At3g26950 (At3g26950), Arabidopsis thaliana

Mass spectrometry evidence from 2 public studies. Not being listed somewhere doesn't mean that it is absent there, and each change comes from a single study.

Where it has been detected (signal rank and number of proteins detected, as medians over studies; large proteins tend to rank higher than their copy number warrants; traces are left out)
whole plant  #4800 of 10000 (1 study)

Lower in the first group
imbibed (48 h) vs after-ripened seeds, monosomal fraction, in seeds of Arabidopsis thaliana accession Col-0: 7.9-fold (n=3)
imbibed (48 h) vs after-ripened seeds, monosomal fraction, in seeds of Arabidopsis thaliana accession Cvi-0: quantified only in Cvi AR mono (n=3)